# LOC100809224 protein-disulfide reductase in Glycine max

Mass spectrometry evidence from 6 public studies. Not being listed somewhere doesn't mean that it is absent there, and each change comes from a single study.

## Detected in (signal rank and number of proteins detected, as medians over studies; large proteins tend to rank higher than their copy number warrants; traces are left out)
• root [#290 of 5500 (1 study)]
• leaf [#770 of 4500 (2 studies, 610 to 930)]
• alternative protein food [#1200 of 4300 (1 study)]
• seed [#1600 of 3500 (1 study)]
• radicle [#1500 of 3100 (1 study)]

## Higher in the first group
• first trifoliate leaves of soybean (Williams 82) seedlings grown hydroponically; low phosphate vs high phosphate: 2.3x (n=3)